# IL36RN (Interleukin-36 receptor antagonist protein) in Homo sapiens

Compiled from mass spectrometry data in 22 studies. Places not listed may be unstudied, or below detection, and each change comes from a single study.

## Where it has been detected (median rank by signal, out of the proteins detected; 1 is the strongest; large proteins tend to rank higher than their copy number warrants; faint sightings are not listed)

- stratum corneum [no. 310 of 3500 (1 study)]
- sputum [no. 400 of 960 (1 study)]
- saliva [no. 390 of 860 (4 studies, 310 to 560)]
- skin organoid epidermis [no. 1700 of 7100 (1 study)]
- amniotic fluid cells [no. 960 of 2200 (2 studies, 770 to 1100)]
- tumor interstitial fluid [no. 1100 of 2200 (1 study)]
- epidermis of skin equivalent [no. 1400 of 3700 (1 study)]
- skin [no. 1000 of 1700 (5 studies, 490 to 3700)]
- uterine fluid [no. 1300 of 2400 (1 study)]
- bronchial epithelial cells (Homo sapiens with Severe acute respiratory syndrome-related coronavirus) [no. 2100 of 5400 (1 study)]
- head and neck squamous cell carcinoma tumor [no. 2900 of 9200 (1 study)]
- organotypic epidermis [no. 2600 of 6700 (1 study)]
- bronchial epithelial cells (Homo sapiens with Severe acute respiratory syndrome coronavirus 2) [no. 2500 of 5400 (1 study)]
- U-87 MG cells [no. 2100 of 3000 (1 study)]
- bronchial epithelial cells [no. 3000 of 5500 (1 study)]

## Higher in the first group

- primary normal human bronchial epithelial cells (NHBE) grown in culture; DZNep vs vehicle, mock-infected: 2.8x (n=6)
- primary normal human bronchial epithelial cells (NHBE) grown in culture; DZNep vs vehicle, SARS-CoV infected: 1.9x (n=6)
- primary normal human bronchial epithelial cells (NHBE) grown in culture; DZNep vs vehicle, SARS-CoV-2 infected: 1.8x (n=6)
- primary normal human bronchial epithelial cells (NHBE) grown in culture; SARS-CoV infection vs mock, both vehicle-treated: 2.6x (n=6)
- pan-cytokeratin-positive keratinocytes laser-microdissected from FFPE skin biopsies of people; toxic epidermal necrolysis vs healthy skin: quantified only in TEN (n=5)
- laser-microdissected inner epidermis (excluding stratum corneum) of human skin biopsies; lesional psoriasis skin vs healthy control skin: 4.5x (n=8)

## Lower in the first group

- skin tape strips from adults with moderate-to-severe atopic dermatitis, abrocitinib arm; abrocitinib 4 weeks vs before treatment, lesional skin: 2x (n=11)